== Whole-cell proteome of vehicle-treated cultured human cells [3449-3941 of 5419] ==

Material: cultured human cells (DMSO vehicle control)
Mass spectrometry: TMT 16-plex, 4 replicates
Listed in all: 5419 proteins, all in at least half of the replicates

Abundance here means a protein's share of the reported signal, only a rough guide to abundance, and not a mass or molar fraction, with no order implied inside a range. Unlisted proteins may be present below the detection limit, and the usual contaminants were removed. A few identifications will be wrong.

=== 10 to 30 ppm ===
AAMP
AARS2
ABCB7
ACADS
ACAP2
ACOT13
ACOX1
ACSS1
ADD3
ADGRG6
ADISSP
AGAP3
AGPAT5
AK6
AKAP9
AKT1
ALG10
ALG5
AMPH
ANAPC2
ANAPC5
ANG
ANKRD28
AP1S1
APBB2
APCDD1L
APH1A
AREG
ARG2
ARHGAP12
ARHGAP17
ARHGAP5
ARHGEF17
ARHGEF18
ASAP2
ATF6B
ATG3
ATL1
ATP13A2
ATP2C1
ATP6AP2
ATP6V1G1
ATP7A
BACC1
BCCIP
BCKDHB
BCL2L1
BET1L
BIRC6
BLTP3B
BNIP1
BRCC3
BTAF1
BTBD16
BTN3A1
C11orf54
C17orf75
C1GALT1
CAMLG
CASC3
CASP4
CASP8
CCDC9B
CCNL2
CD274
CD99L2
CDC23
CDK7
CDS2
CEP55
CFAP100
CFDP1
CHST3
CHSY1
CIAO2A
CLDND1
CLEC16A
CLIC3
CLU
CMTM3
CNOT10
CNOT2
CNPY3
COL4A1
COL6A2
COMMD4
COPS6
COQ5
CPNE2
CPSF4
CSF2RA
CSK
CYB5R2
DAXX
DCAF1
DCAF7
DDHD1
DERA
DIAPH3
DLGAP4
DMAP1
DNAAF10
DNAJC16
DNAJC5
DNTTIP1
DOCK11
DPH5
DPM3
DPP7
DPY19L4
DUSP23
DUSP4
EBNA1BP2
EED
EHMT1
EIF1
EIF1B
EIF2B5
EIF2D
ELOVL5
EMB
EMC10
EPB41L1
EPCAM
EPN2
ERG28
ERMP1
EXOC1
EXTL3
FAF1
FAM120B
FAM162A
FAM169A
FAM210A
FARP1
FASTKD5
FBXL20
FCHO2
FHIT
FLAD1
FLCN
FMNL3
FN3KRP
FOSL1
FOSL2
FOXO6
FRMD8
FST
FSTL3
FZD6
GAK
GATAD2B
GCLC
GDE1
GINS2
GIT1
GLMN
GNPNAT1
GPAA1
GPATCH8
GPD1L
GPR108
GPR89A
GPS1
GRPEL2
GRWD1
GSDMD
GSTT2
GTF2H2
GTF2H4
GTF3C4
GTPBP3
GTPBP8
HACD2
HACL1
HDHD3
HGH1
HMG20A
HOOK3
HSF1
IDS
IFNGR1
IGF2
IGF2BP3
IL13RA2
IL6
ILKAP
IMPA1
INPP4B
INPPL1
INTS13
INTS14
INTS7
ISOC1
ISY1
ITPK1
JUN
JUND
KAT8
KIAA0319L
KIAA1671
KIDINS220
KIFAP3
KMT2A
L2HGDH
L3HYPDH
LAMA3
LCN2
LENG8
LIG4
LRCH1
LRRC8A
LSM3
LSR
LYRM7
MAL2
MALSU1
MAN1A2
MANEA
MAX
MAZ
MDK
METTL3
MICAL3
MICALL1
MIEF1
MIER1
MMTAG2
MOCS2
MPZL1
MRI1
MRPL10
MRPL4
MRPL50
MRPL54
MRPS11
MTCL1
MTO1
MVK
MYEF2
MYO9B
NBR1
NCBP3
NCKIPSD
NCOA7
NDE1
NDRG1
NDUFAF3
NECAP1
NEK9
NEMP1
NEURL4
NLE1
NNMT
NOC2L
NOL9
NQO2
NRG1
NRP2
NSMCE3
NSUN5
NUB1
NUDT12
NUDT4B
NUF2
NUP43
NUP50
NXN
NXPE3
OCRL
ORC2
OSGEP
OTUD4
OTUD6B
P4HTM
PAAF1
PACSIN3
PAG1
PAM16
PAPOLA
PAXX
PCBD1
PCCB
PCNT
PDCD6
PDPK1
PFKFB2
PGM2L1
PHC2
PHC3
PHLDB2
PI4KA
PIGK
PIK3R4
PIP4K2A
PIP4K2B
PITHD1
PKP3
PLA2G15
PLEKHA5
PLPBP
PLXDC2
PLXND1
PMM2
POFUT2
POGLUT2
POGZ
POLDIP3
POLR1G
POLR2D
POLR2I
PPAN
PPP1R2
PPP1R8
PRORP
PRPF38A
PRPF40B
PSME4
PSMG1
PTGR2
PTPN12
PTPN14
PTPN9
PURB
QPCTL
RAB9B
RABGGTB
RABL6
RACGAP1
RALGAPA1
RANBP9
RARRES2
RASAL2
RBSN
RCC1L
RCOR1
RELCH
RELL1
REPS1
RHOT1
RIOX2
RMDN2
RNF114
RNF185
RNMT
RPIA
RPS6KA3
RRAGB
RRM2B
RRP15
RSL24D1
RSU1
RUFY3
RXYLT1
SAC3D1
SAMD1
SCAF1
SCARB1
SDAD1
SDHC
SDR16C5
SERINC1
SEZ6L2
SGCE
SH3GLB2
SHC1
SHTN1
SIL1
SIPA1L3
SLAIN1
SLC12A2
SLC16A7
SLC25A44
SLC25A46
SLC34A3
SLC37A4
SLC39A14
SLC43A3
SLC67A1
SLC7A1
SMARCD2
SMG8
SMIM13
SMTN
SMYD2
SMYD3
SNTB1
SNX4
SORBS3
SPAG7
SPINT1
SPINT2
SPIRE1
SPRYD7
SRD5A3
SRGAP1
SRPK2
STAMBPL1
STAT2
STC1
STK38
STX12
STX8
SUOX
SUSD5
SYF2
SYNE3
SYTL2
TAB1
TASOR
TBC1D4
TBC1D5
TBK1
TELO2
TERF2IP
TFB2M
TGOLN2
THBS2
TIMM9
TJAP1
TK2
TLCD3A
TMEM115
TMEM128
TMEM168
TMEM230
TMEM59
TMX2
TNFRSF21
TNIP1
TNS3
TOE1
TPCN1
TRAF2
TRAPPC2L
TRAPPC4
TRAPPC8
TRIM16
TRIM38
TRIM56
TRIP6
TRMT61A
TRMT61B
TSPAN31
TTC38
TWSG1
TYK2
TYMP
TYMS
UBE2S
UBE4B
UBL4A
UBQLN4
UFM1
UQCC2
URI1
USP11
VARS2
VASN
VEGFC
VPS13A
VPS52
VSTM2L
VTI1B
WDR33
WDR37
WDR83
WDR89
WRNIP1
XPO4
XXYLT1
YIPF4
YTHDF2
ZDHHC13
ZDHHC20
ZFC3H1
ZFYVE16
ZMYM2
ZNF207
ZNF598
ZNF687
ZYX

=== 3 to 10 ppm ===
CLCC1
CMC1
EP400
NDUFB4
PPP3R1
RMND1
SAAL1
SCYL2
SUDS3
SYNJ2
TBC1D10A